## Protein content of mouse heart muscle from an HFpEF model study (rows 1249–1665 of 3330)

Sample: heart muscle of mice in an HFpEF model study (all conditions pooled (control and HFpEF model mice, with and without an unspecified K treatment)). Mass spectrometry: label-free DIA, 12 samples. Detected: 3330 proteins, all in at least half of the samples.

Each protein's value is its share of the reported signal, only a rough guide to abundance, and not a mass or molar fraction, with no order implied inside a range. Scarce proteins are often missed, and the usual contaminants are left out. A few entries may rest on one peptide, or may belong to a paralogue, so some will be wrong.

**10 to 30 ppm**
Mth938 domain-containing protein (Aamdc) [Q8R0P4]; ATP-binding cassette sub-family B member 10, mitochondrial (Abcb10) [Q9JI39]; Cytoplasmic aconitate hydratase (Aco1) [P28271]; Acyl-coenzyme A thioesterase 1 (Acot1) [O55137]; Malonate--CoA ligase ACSF3, mitochondrial (Acsf3) [Q3URE1]; Alpha-actinin-4 (Actn4) [P57780]; Alpha-centractin (Actr1a) [P61164]; Actin-related protein 2 (Actr2) [P61161]; Disintegrin and metalloproteinase domain-containing protein 10 (Adam10) [O35598]; Proteasomal ubiquitin receptor ADRM1 (Adrm1) [Q9JKV1]; Adenylosuccinate lyase (Adsl) [P54822]; 1-acyl-sn-glycerol-3-phosphate acyltransferase alpha (Agpat1) [O35083]; AH receptor-interacting protein (Aip) [O08915]; 1,5-anhydro-D-fructose reductase (Akr1e2) [Q9DCT1]; Proline-rich AKT1 substrate 1 (Akt1s1) [Q9D1F4]; Aldehyde dehydrogenase 1A1 (Aldh1a1) [P24549]; Aldehyde dehydrogenase family 3 member A2 (Aldh3a2) [P47740]; Fructose-bisphosphate aldolase B (Aldob) [Q91Y97]; Ankyrin-3 (Ank3) [G5E8K5]; Ankyrin repeat domain-containing protein 1 (Ankrd1) [Q9CR42]; Ankyrin repeat and SAM domain-containing protein 1A (Anks1a) [P59672]; Annexin A1 (Anxa1) [P10107]; Annexin A4 (Anxa4) [P97429]; AP-2 complex subunit alpha-2 (Ap2a2) [P17427]; DNA repair nuclease/redox regulator APEX1 (Apex1) [P28352]; C->U-editing enzyme APOBEC-2 (Apobec2) [Q9WV35]; Apolipoprotein C-II (Apoc2) [Q05020]; ADP-ribosylation factor GTPase-activating protein 2 (Arfgap2) [Q99K28]; E3 ubiquitin-protein ligase ARIH1 (Arih1) [Q9Z1K5].
PRA1 family protein 3 (Arl6ip5) [Q8R5J9]; ADP-ribosylation factor-like protein 8B (Arl8b) [Q9CQW2]; Actin-related protein 2/3 complex subunit 1A (Arpc1a) [Q9R0Q6]; Atlastin-2 (Atl2) [Q6PA06]; Plasma membrane calcium-transporting ATPase 1 (Atp2b1) [G5E829]; V-type proton ATPase subunit E 1 (Atp6v1e1) [P50518]; Zinc-alpha-2-glycoprotein (Azgp1) [Q64726]; BAG family molecular chaperone regulator 2 (Bag2) [Q91YN9]; Barrier-to-autointegration factor (Banf1) [O54962]; Branched-chain alpha-ketoacid dehydrogenase kinase (Bckdk) [O55028]; Biglycan (Bgn) [P28653]; Flavin reductase (NADPH) (Blvrb) [Q923D2]; Vesicle transport protein SEC20 (Bnip1) [Q6QD59]; BolA-like protein 2 (Bola2) [Q8BGS2]; BolA-like protein 3 (Bola3) [Q8CEI1]; BLOC-1-related complex subunit 5 (Borcs5) [Q9D920]; Transcription factor BTF3 (Btf3) [Q64152]; Transcription factor BTF3 homolog 4 (Btf3l4) [Q9CQH7]; eIF5-mimic protein 1 (Bzw2) [Q91VK1]; Complement C4-B (C4b) [P01029]; Carbonic anhydrase 4 (Ca4) [Q64444]; Calmodulin-1 (Calm1/Calm2/Calm3) [P0DP26]; Calcium/calmodulin-dependent protein kinase type 1 (Camk1) [Q91YS8]; Calcium/calmodulin-dependent protein kinase type II subunit alpha (Camk2a) [P11798]; Calpain-2 catalytic subunit (Capn2) [O08529]; Probable cysteine--tRNA ligase, mitochondrial (Cars2) [Q8BYM8]; Caveolin-3 (Cav3) [P51637]; T-complex protein 1 subunit beta (Cct2) [P80314]; T-complex protein 1 subunit epsilon (Cct5) [P80316].
T-complex protein 1 subunit zeta (Cct6a) [P80317]; T-complex protein 1 subunit eta (Cct7) [P80313]; OX-2 membrane glycoprotein (Cd200) [O54901]; Hematopoietic progenitor cell antigen CD34 (Cd34) [Q64314]; ADP-ribosyl cyclase/cyclic ADP-ribose hydrolase 1 (Cd38) [P56528]; CD59A glycoprotein (Cd59a) [O55186]; Protein CEBPZOS (Cebpzos) [Q8BTE5]; CUGBP Elav-like family member 2 (Celf2) [Q9Z0H4]; Centromere protein V (Cenpv) [Q9CXS4]; Complement factor B (Cfb) [P04186]; Complement factor D (Cfd) [P03953]; Complement factor I (Cfi) [Q61129]; Coiled-coil-helix-coiled-coil-helix domain containing 10 (Chchd10) [Q7TNL9]; Charged multivesicular body protein 5 (Chmp5) [Q9D7S9]; Cysteine and histidine-rich domain-containing protein 1 (Chordc1) [Q9D1P4]; Calcineurin B homologous protein 1 (Chp1) [P61022]; Cholinephosphotransferase 1 (Chpt1) [Q8C025]; ATP-dependent clpX-like chaperone, mitochondrial (Clpx) [Q9JHS4]; CB1 cannabinoid receptor-interacting protein 1 (Cnrip1) [Q5M8N0]; Cordon-bleu protein-like 1 (Cobll1) [Q3UMF0]; Collagen alpha-1(XV) chain (Col15a1) [O35206]; Catechol O-methyltransferase (Comt) [O88587]; Coatomer subunit beta' (Copb2) [O55029]; COP9 signalosome complex subunit 3 (Cops3) [O88543]; Ubiquinone biosynthesis protein COQ4 homolog, mitochondrial (Coq4) [Q8BGB8]; Cytochrome c oxidase assembly protein COX19 (Cox19) [Q8K0C8]; Carboxypeptidase N subunit 2 (Cpn2) [Q9DBB9]; Complement component receptor 1-like protein (Cr1l) [Q64735]; Protein CREG1 (Creg1) [O88668].
Chondroitin sulfate proteoglycan 4 (Cspg4) [Q8VHY0]; Cystatin-B (Cstb) [Q62426]; Catenin alpha-3 (Ctnna3) [Q65CL1]; Catenin delta-1 (Ctnnd1) [P30999]; Protein CutA (Cuta) [Q9CQ89]; NADH-cytochrome b5 reductase 3 (Cyb5r3) [Q9DCN2]; Aspartate--tRNA ligase, cytoplasmic (Dars1) [Q922B2]; DAZ-associated protein 1 (Dazap1) [Q9JII5]; Dynactin subunit 1 (Dctn1) [O08788]; Dynactin subunit 3 (Dctn3) [Q9Z0Y1]; DCN1-like protein 2 (Dcun1d2) [Q8BZJ7]; DNA damage-binding protein 1 (Ddb1) [Q3U1J4]; D-dopachrome decarboxylase (Ddt) [O35215]; Probable ATP-dependent RNA helicase DDX5 (Ddx5) [Q61656]; DNA fragmentation factor subunit alpha (Dffa) [O54786]; Dehydrogenase/reductase SDR family member 1 (Dhrs1) [Q99L04]; Disks large homolog 1 (Dlg1) [Q811D0]; DnaJ homolog subfamily B member 2 (Dnajb2) [Q9QYI5]; DnaJ homolog subfamily B member 4 (Dnajb4) [Q9D832]; DnaJ homolog subfamily C member 11 (Dnajc11) [Q5U458]; DnaJ homolog subfamily C member 28 (Dnajc28) [Q8VCE1]; Diphthamide biosynthesis protein 3 (Dph3) [Q8K0W9]; Desmocollin-2 (Dsc2) [P55292]; Desmoplakin (Dsp) [E9Q557]; Dual specificity protein phosphatase 3 (Dusp3) [Q9D7X3]; Cytoplasmic dynein 1 light intermediate chain 1 (Dync1li1) [Q8R1Q8]; Cytoplasmic dynein 1 light intermediate chain 2 (Dync1li2) [Q6PDL0]; Dysferlin (Dysf) [Q9ESD7]; Enoyl-CoA hydratase domain-containing protein 2, mitochondrial (Echdc2) [Q3TLP5].
Egl nine homolog 1 (Egln1) [Q91YE3]; EH domain-binding protein 1-like protein 1 (Ehbp1l1) [Q99MS7]; Eukaryotic translation initiation factor 2A (Eif2a) [Q8BJW6]; Eukaryotic translation initiation factor 2 subunit 3, X-linked (Eif2s3x) [Q9Z0N1]; Eukaryotic translation initiation factor 3 subunit A (Eif3a) [P23116]; Eukaryotic translation initiation factor 3 subunit G (Eif3g) [Q9Z1D1]; Eukaryotic translation initiation factor 4 gamma 2 (Eif4g2) [Q62448]; Eukaryotic translation initiation factor 5 (Eif5) [P59325]; ELAV-like protein 1 (Elavl1) [P70372]; Endoplasmic reticulum membrane protein complex subunit 7 (Emc7) [Q9EP72]; Emerin (Emd) [O08579]; Echinoderm microtubule-associated protein-like 1 (Eml1) [Q05BC3]; Bis(5'-adenosyl)-triphosphatase enpp4 (Enpp4) [Q8BTJ4]; Ectonucleoside triphosphate diphosphohydrolase 2 (Entpd2) [O55026]; Protein 4.1 (Epb41) [P48193]; Epsin-1 (Epn1) [Q80VP1]; Endothelial cell-selective adhesion molecule (Esam) [Q925F2]; Protein FAM210A (Fam210a) [Q8BGY7]; Protein FAM234A (Fam234a) [Q8C0Z1]; F-box only protein 40 (Fbxo40) [P62932]; IgG receptor FcRn large subunit p51 (Fcgrt) [Q61559]; Fetuin-B (Fetub) [Q9QXC1]; FH1/FH2 domain-containing protein 3 (Fhod3) [Q76LL6]; Flotillin-1 (Flot1) [O08917]; RNA-binding protein FXR1 (Fxr1) [Q61584]; FYVE and coiled-coil domain-containing protein 1 (Fyco1) [Q8VDC1]; Neutral alpha-glucosidase AB (Ganab) [Q8BHN3]; Glutamyl-tRNA(Gln) amidotransferase subunit C, mitochondrial (Gatc) [Q8CBY0]; Guanine deaminase (Gda) [Q9R111].
Rab GDP dissociation inhibitor alpha (Gdi1) [P50396]; Gamma-glutamylcyclotransferase (Ggct) [Q9D7X8]; Glycerol kinase (Gk) [Q64516]; Golgi apparatus protein 1 (Glg1) [Q61543]; Glutaminase kidney isoform, mitochondrial (Gls) [D3Z7P3]; Glia maturation factor beta (Gmfb) [Q9CQI3]; Guanine nucleotide-binding protein G(I)/G(S)/G(T) subunit beta-1 (Gnb1) [P62874]; Guanine nucleotide-binding protein G(I)/G(S)/G(O) subunit gamma-12 (Gng12) [Q9DAS9]; Glucosamine-6-phosphate deaminase 1 (Gnpda1) [O88958]; Golgi reassembly-stacking protein 2 (Gorasp2) [Q99JX3]; Glycerophosphocholine phosphodiesterase GPCPD1 (Gpcpd1) [Q8C0L9]; Protein C10 (Grcc10) [O35127]; Glycogen synthase kinase-3 beta (Gsk3b) [Q9WV60]; Eukaryotic peptide chain release factor GTP-binding subunit ERF3A (Gspt1) [Q8R050]; Glutathione S-transferase Mu 5 (Gstm5) [P48774]; Maleylacetoacetate isomerase (Gstz1) [Q9WVL0]; Glycogen [starch] synthase, muscle (Gys1) [Q9Z1E4]; H-2 class I histocompatibility antigen, L-D alpha chain (H2-L) [P01897]; Hepatoma-derived growth factor (Hdgf) [P51859]; Haloacid dehalogenase-like hydrolase domain-containing protein 2 (Hdhd2) [Q3UGR5]; Haloacid dehalogenase-like hydrolase domain-containing 5 (Hdhd5) [Q91WM2]; Vigilin (Hdlbp) [Q8VDJ3]; Heme-binding protein 1 (Hebp1) [Q9R257]; Hepatocyte growth factor-regulated tyrosine kinase substrate (Hgs) [Q99LI8]; Protein-cysteine N-palmitoyltransferase HHAT-like protein (Hhatl) [Q9D1G3]; Heme oxygenase 2 (Hmox2) [O70252]; Heterogeneous nuclear ribonucleoprotein L (Hnrnpl) [Q8R081]; Heterogeneous nuclear ribonucleoprotein U-like protein 2 (Hnrnpul2) [Q00PI9]; Heterochromatin protein 1-binding protein 3 (Hp1bp3) [Q3TEA8].
Hypoxanthine-guanine phosphoribosyltransferase (Hprt1) [P00493]; Heat shock protein beta-3 (Hspb3) [Q9QZ57]; Heat shock protein 105 kDa (Hsph1) [Q61699]; E3 ubiquitin-protein ligase HUWE1 (Huwe1) [Q7TMY8]; Huntingtin-interacting protein K (Hypk) [Q9CR41]; Insulin-degrading enzyme (Ide) [Q9JHR7]; Immunoglobulin heavy constant gamma 2B (Ighg2b) [P01867]; Immunoglobulin heavy constant gamma 3 (Ighg3) [A0A1Y7VJN6]; Immunoglobulin kappa variable 1-117 (Igkv1-117) [A0A140T8M0]; Immunoglobulin kappa variable 4-57 (Igkv4-57) [A0A0A6YYE7]; Immunoglobulin kappa variable 6-23 (Igkv6-23) [A0A140T8N5]; Inhibitor of carbonic anhydrase (Inhca) [Q9DBD0]; Iron-sulfur cluster assembly 1 homolog, mitochondrial (Isca1) [Q9D924]; Inositol-3-phosphate synthase 1 (Isyna1) [Q9JHU9]; Integrin alpha-5 (Itga5) [P11688]; Integrin alpha-6 (Itga6) [Q61739]; Integrin beta-1-binding protein 2 (Itgb1bp2) [Q9R000]; Inosine triphosphate pyrophosphatase (Itpa) [Q9D892]; Intersectin-1 (Itsn1) [Q9Z0R4]; KN motif and ankyrin repeat domain-containing protein 2 (Kank2) [Q8BX02]; KN motif and ankyrin repeat domain-containing protein 3 (Kank3) [Q9Z1P7]; Lysine--tRNA ligase (Kars1) [Q99MN1]; ATP-sensitive inward rectifier potassium channel 11 (Kcnj11) [Q61743]; Kinesin-like protein KIF1C (Kif1c) [O35071]; Kynurenine--oxoglutarate transaminase 1 (Kyat1) [Q8BTY1]; Laminin subunit alpha-4 (Lama4) [P97927]; Galectin-related protein (Lgalsl) [Q8VED9]; Vesicular integral-membrane protein VIP36 (Lman2) [Q9DBH5]; LIM domain only 7 (Lmo7) [E9PYF4].
Lipoma-preferred partner homolog (Lpp) [Q8BFW7]; Leucine-rich repeat-containing protein 47 (Lrrc47) [Q505F5]; U6 snRNA-associated Sm-like protein LSm2 (Lsm2) [O35900]; Leucine-rich single-pass membrane protein 2 (Lsmem2) [A0A571BE98]; Latent-transforming growth factor beta-binding protein 4 (Ltbp4) [Q8K4G1]; LYR motif-containing protein 9 (Lyrm9) [Q3UN90]; Cation-dependent mannose-6-phosphate receptor (M6pr) [P24668]; Mitogen-activated protein kinase 3 (Mapk3) [Q63844]; C-Jun-amino-terminal kinase-interacting protein 3 (Mapk8ip3) [Q9ESN9]; Microtubule-associated protein RP/EB family member 2 (Mapre2) [Q8R001]; S-adenosylmethionine synthase isoform type-2 (Mat2a) [Q3THS6]; Malignant T-cell-amplified sequence 1 (Mcts1) [Q9DB27]; Mitochondrial fission factor (Mff) [Q6PCP5]; Monoglyceride lipase (Mgll) [O35678]; Transport and Golgi organization protein 1 homolog (Mia3) [Q8BI84]; Methylmalonic aciduria type A homolog, mitochondrial (Mmaa) [Q8C7H1]; ER membrane protein complex subunit 5 (Mmgt1) [Q8K273]; 3-mercaptopyruvate sulfurtransferase (Mpst) [Q99J99]; Methylthioribose-1-phosphate isomerase (Mri1) [Q9CQT1]; Large ribosomal subunit protein uL13m (Mrpl13) [Q9D1P0]; Large ribosomal subunit protein uL15m (Mrpl15) [Q9CPR5]; Large ribosomal subunit protein bL27m (Mrpl27) [Q99N92]; Large ribosomal subunit protein bL32m (Mrpl32) [Q9DCI9]; Large ribosomal subunit protein mL39 (Mrpl39) [Q9JKF7]; Large ribosomal subunit protein mL40 (Mrpl40) [Q9Z2Q5]; Large ribosomal subunit protein mL55 (Mrpl55) [Q9CZ83]; Small ribosomal subunit protein uS15m (Mrps15) [Q9DC71]; Small ribosomal subunit protein bS16m (Mrps16) [Q9CPX7]; Small ribosomal subunit protein bS21m (Mrps21) [P58059].
Small ribosomal subunit protein mS22 (Mrps22) [Q9CXW2]; Small ribosomal subunit protein bS1m (Mrps28) [Q9CY16]; NADH-ubiquinone oxidoreductase chain 3 (mt-Nd3) [P03899]; Mitochondrial fission regulator 1-like (Mtfr1l) [Q9CWE0]; C-1-tetrahydrofolate synthase, cytoplasmic (Mthfd1) [Q922D8]; Mitochondrial transcription rescue factor 1 (Mtres1) [Q9CQF4]; Myopalladin (Mypn) [Q5DTJ9]; N-acetyl-D-glucosamine kinase (Nagk) [Q9QZ08]; Alpha-soluble NSF attachment protein (Napa) [Q9DB05]; Asparagine--tRNA ligase, cytoplasmic (Nars1) [Q8BP47]; NADH dehydrogenase [ubiquinone] 1 alpha subcomplex assembly factor 3 (Ndufaf3) [Q9JKL4]; Cysteine desulfurase (Nfs1) [Q9Z1J3]; Nidogen-2 (Nid2) [O88322]; Nucleoside diphosphate kinase A (Nme1) [P15532]; Non-POU domain-containing octamer-binding protein (Nono) [Q99K48]; Puromycin-sensitive aminopeptidase (Npepps) [Q11011]; Ribosyldihydronicotinamide dehydrogenase [quinone] (Nqo2) [Q9JI75]; Nebulin-related-anchoring protein (Nrap) [Q80XB4]; Nucleobindin-1 (Nucb1) [Q02819]; NudC domain-containing protein 3 (Nudcd3) [Q8R1N4]; Diphosphoinositol polyphosphate phosphohydrolase 1 (Nudt3) [Q9JI46]; Obscurin (Obscn) [A2AAJ9]; Ubiquitin thioesterase OTUB1 (Otub1) [Q7TQI3]; Deubiquitinase OTUD6B (Otud6b) [Q8K2H2]; Mitochondrial inner membrane protein OXA1L (Oxa1l) [Q8BGA9]; Oxidoreductase-like domain-containing protein 1 (Oxld1) [Q9CR10]; Polyadenylate-binding protein-interacting protein 1 (Paip1) [Q8VE62]; PALM2-AKAP2 fusion protein (Pakap) [O54931]; Protocadherin 1 (Pcdh1) [Q8CFX3].
Prenylcysteine oxidase 1 (Pcyox1) [Q9CQF9]; Choline-phosphate cytidylyltransferase A (Pcyt1a) [P49586]; Programmed cell death protein 10 (Pdcd10) [Q8VE70]; PDZ and LIM domain protein 3 (Pdlim3) [O70209]; PDZ and LIM domain protein 4 (Pdlim4) [P70271]; PDZ and LIM domain protein 7 (Pdlim7) [Q3TJD7]; Astrocytic phosphoprotein PEA-15 (Pea15) [Q62048]; Platelet endothelial cell adhesion molecule (Pecam1) [Q08481]; Peflin (Pef1) [Q8BFY6]; Peroxisomal biogenesis factor 19 (Pex19) [Q8VCI5]; Prefoldin subunit 5 (Pfdn5) [Q9WU28]; Phosphoglucomutase-like protein 5 (Pgm5) [Q8BZF8]; Phosphatase and actin regulator 4 (Phactr4) [Q501J7]; Phosphatidylinositol-binding clathrin assembly protein (Picalm) [Q7M6Y3]; Phosphatidylinositol transfer protein alpha isoform (Pitpna) [P53810]; cAMP-dependent protein kinase inhibitor gamma (Pkig) [O70139]; Plexin-B2 (Plxnb2) [B2RXS4]; Xaa-Arg dipeptidase (Pm20d2) [A3KG59]; Mitochondrial-processing peptidase subunit alpha (Pmpca) [Q9DC61]; Podocalyxin (Podxl) [Q9R0M4]; Serum paraoxonase/arylesterase 1 (Pon1) [P52430]; NADPH--cytochrome P450 reductase (Por) [P37040]; Peptidyl-prolyl cis-trans isomerase B (Ppib) [P24369]; Protein phosphatase 1A (Ppm1a) [P49443]; Protein phosphatase 1 regulatory subunit 12A (Ppp1r12a) [Q9DBR7]; Serine/threonine-protein phosphatase 2A 56 kDa regulatory subunit alpha isoform (Ppp2r5a) [Q6PD03]; Protein phosphatase PTC7 homolog (Pptc7) [Q6NVE9]; cAMP-dependent protein kinase catalytic subunit alpha (Prkaca) [P05132]; cAMP-dependent protein kinase type I-alpha regulatory subunit (Prkar1a) [Q9DBC7].
Proteasome subunit beta type-5 (Psmb5) [O55234]; Proteasome subunit beta type-7 (Psmb7) [P70195]; 26S proteasome regulatory subunit 6B (Psmc4) [P54775]; 26S proteasome regulatory subunit 8 (Psmc5) [P62196]; 26S proteasome non-ATPase regulatory subunit 2 (Psmd2) [Q8VDM4]; 26S proteasome non-ATPase regulatory subunit 7 (Psmd7) [P26516]; Proteasome inhibitor PI31 subunit (Psmf1) [Q8BHL8]; Paraspeckle component 1 (Pspc1) [Q8R326]; N-acetyltaurine hydrolase (Pter) [Q60866]; Prostaglandin reductase-3 (Ptgr3) [Q8BGC4]; Peptidyl-tRNA hydrolase 2, mitochondrial (Ptrh2) [Q8R2Y8]; Uncharacterized protein FLJ45252 homolog (Q6PIU9); Uncharacterized protein C1orf198 homolog (Q8C3W1); UPF0235 protein C15orf40 homolog (Q9CRC3); Ras-related protein Rab-10 (Rab10) [P61027]; Rab11 family-interacting protein 5 (Rab11fip5) [Q8R361]; Ras-related protein Rab-3A (Rab3a) [P63011]; Ras-related protein Rab-5B (Rab5b) [P61021]; Ras-related protein Rab-5C (Rab5c) [P35278]; Ras-related protein Ral-A (Rala) [P63321]; Ras-interacting protein 1 (Rasip1) [Q3U0S6]; Serine hydrolase RBBP9 (Rbbp9) [O88851]; RNA-binding protein 14 (Rbm14) [Q8C2Q3]; RNA-binding protein 3 (Rbm3) [O89086]; RNA-binding protein 38 (Rbm38) [Q62176]; Retinol-binding protein 1 (Rbp1) [Q00915]; Retinol dehydrogenase 14 (Rdh14) [Q9ERI6]; Rho-related GTP-binding protein RhoC (Rhoc) [Q62159]; Mitochondrial Rho GTPase 2 (Rhot2) [Q8JZN7].
Rab-interacting lysosomal protein (Rilp) [Q5ND29]; Regulator of microtubule dynamics protein 1 (Rmdn1) [Q9DCV4]; RING-box protein 2 (Rnf7) [Q9WTZ1]; Large ribosomal subunit protein uL1 (Rpl10a) [P53026]; Large ribosomal subunit protein uL13 (Rpl13a) [P19253]; Large ribosomal subunit protein uL14 (Rpl23) [P62830]; Large ribosomal subunit protein uL15 (Rpl27a) [P14115]; Large ribosomal subunit protein eL36 (Rpl36) [P47964]; Large ribosomal subunit protein eL42 (Rpl36a) [P83882]; Large ribosomal subunit protein eL8 (Rpl7a) [P12970]; Large ribosomal subunit protein uL2 (Rpl8) [P62918]; Ribosome-binding protein 1 (Rrbp1) [Q99PL5]; Protein S100-A16 (S100a16) [Q9D708]; Phosphatidylinositol-3-phosphatase SAC1 (Sacm1l) [Q9EP69]; Scaffold attachment factor B1 (Safb) [D3YXK2]; SAP domain-containing ribonucleoprotein (Sarnp) [Q9D1J3]; Secernin-3 (Scrn3) [Q3TMH2]; Succinate dehydrogenase assembly factor 1, mitochondrial (Sdhaf1) [Q3U276]; Succinate dehydrogenase cytochrome b560 subunit, mitochondrial (Sdhc) [Q9CZB0]; Vesicle-trafficking protein SEC22b (Sec22b) [O08547]; Sec24 related gene family, member C (S. cerevisiae) (Sec24c) [G3X972]; Protein transport protein Sec31A (Sec31a) [Q3UPL0]; Protein transport protein Sec61 subunit beta (Sec61b) [Q9CQS8]; Septin-11 (Septin11) [Q8C1B7]; Septin-7 (Septin7) [O55131]; Pigment epithelium-derived factor (Serpinf1) [P97298]; Splicing factor 3B subunit 2 (Sf3b2) [Q3UJB0]; SH3 domain-binding glutamic acid-rich-like protein 3 (Sh3bgrl3) [Q91VW3]; Endophilin-B2 (Sh3glb2) [Q8R3V5].
Urea transporter 2 (Slc14a2) [Q8R4T9]; Proton-coupled zinc antiporter SLC30A9, mitochondrial (Slc30a9) [Q5IRJ6]; Choline transporter-like protein 2 (Slc44a2) [Q8BY89]; Stromal membrane-associated protein 2 (Smap2) [Q7TN29]; Gene model 561, (NCBI) (Smim26) [Q3V460]; Small integral membrane protein 8 (Smim8) [Q9CQQ0]; Gamma-synuclein (Sncg) [Q9Z0F7]; U1 small nuclear ribonucleoprotein 70 kDa (Snrnp70) [Q62376]; Small nuclear ribonucleoprotein Sm D2 (Snrpd2) [P62317]; C-Jun-amino-terminal kinase-interacting protein 4 (Spag9) [Q58A65]; Sulfide:quinone oxidoreductase, mitochondrial (Sqor) [Q9R112]; Signal recognition particle 14 kDa protein (Srp14) [P16254]; Serine/arginine repetitive matrix protein 2 (Srrm2) [Q8BTI8]; Serine/arginine-rich splicing factor 7 (Srsf7) [Q8BL97]; Stomatin (Stom) [P54116]; Stomatin-like protein 2, mitochondrial (Stoml2) [Q99JB2]; E3 ubiquitin-protein ligase CHIP (Stub1) [Q9WUD1]; Protein SGT1 homolog (Sugt1) [Q9CX34]; Supervillin (Svil) [Q8K4L3]; Synaptogyrin-1 (Syngr1) [O55100]; Transforming acidic coiled-coil-containing protein 2 (Tacc2) [Q9JJG0]; Threonine--tRNA ligase 1, cytoplasmic (Tars1) [Q9D0R2]; Tax1-binding protein 3 (Tax1bp3) [Q9DBG9]; TBC1 domain family member 4 (Tbc1d4) [Q8BYJ6]; TBC1 domain family member 9B (Tbc1d9b) [Q5SVR0]; Tubulin-specific chaperone A (Tbca) [P48428]; T-complex protein 1 subunit alpha (Tcp1) [P11983]; Thimet oligopeptidase (Thop1) [Q8C1A5]; Thy-1 membrane glycoprotein (Thy1) [P01831].
Nucleolysin TIAR (Tial1) [P70318]; Fructose-2,6-bisphosphatase TIGAR (Tigar) [Q8BZA9]; Mitochondrial import inner membrane translocase subunit Tim29 (Timm29) [Q8BGX2]; Tight junction protein 1 (Tjp1) [P39447]; Triokinase/FMN cyclase (Tkfc) [Q8VC30]; Transmembrane protein 126A (Tmem126a) [Q9D8Y1]; Transmembrane protein 182 (Tmem182) [B2RVY9]; Transmembrane protein 43 (Tmem43) [Q9DBS1]; Thioredoxin-related transmembrane protein 1 (Tmx1) [Q8VBT0]; 182 kDa tankyrase-1-binding protein (Tnks1bp1) [P58871]; Tensin-2 (Tns2) [Q8CGB6]; Torsin-1A-interacting protein 1 (Tor1aip1) [Q921T2]; Tripeptidyl-peptidase 1 (Tpp1) [O89023]; Tubulin polymerization-promoting protein (Tppp) [Q7TQD2]; Trafficking kinesin-binding protein 1 (Trak1) [Q6PD31]; Tripartite motif-containing 55 (Trim55) [G3X8Y1]; TSC22 domain family protein 1 (Tsc22d1) [P62500]; Thiosulfate sulfurtransferase/rhodanese-like domain-containing protein 3 (Tstd3) [Q9D0B5]; Thioredoxin reductase 1, cytoplasmic (Txnrd1) [Q9JMH6]; Ubiquitin-associated protein 2-like (Ubap2l) [Q80X50]; NEDD8-conjugating enzyme UBE2F (Ube2f) [Q9CY34]; Ubiquitin-conjugating enzyme E2 R2 (Ube2r2) [Q6ZWZ2]; Ubiquitin-conjugating enzyme E2 variant 1 (Ube2v1) [Q9CZY3]; Ubiquitin-like protein 4A (Ubl4a) [P21126]; Ubiquilin-2 (Ubqln2) [Q9QZM0]; Ubiquilin-4 (Ubqln4) [Q99NB8]; UBX domain-containing protein 4 (Ubxn4) [Q8VCH8]; Ubiquitin-fold modifier-conjugating enzyme 1 (Ufc1) [Q9CR09]; Ubiquitin recognition factor in ER-associated degradation protein 1 (Ufd1) [P70362].
General vesicular transport factor p115 (Uso1) [Q9Z1Z0]; Ubiquitin carboxyl-terminal hydrolase 10 (Usp10) [P52479]; Vesicle-associated membrane protein 2 (Vamp2) [P63044]; Vesicle-associated membrane protein 5 (Vamp5) [Q9Z2P8]; Prefoldin subunit 3 (Vbp1) [P61759]; Very low-density lipoprotein receptor (Vldlr) [P98156]; Vacuolar protein sorting-associated protein 35 (Vps35) [Q9EQH3]; Vesicle transport through interaction with t-SNAREs homolog 1B (Vti1b) [O88384]; Tryptophan--tRNA ligase, cytoplasmic (Wars1) [P32921]; ATP-dependent zinc metalloprotease YME1L1 (Yme1l1) [O88967]; Zinc finger protein 706 (Znf706) [Q9D115].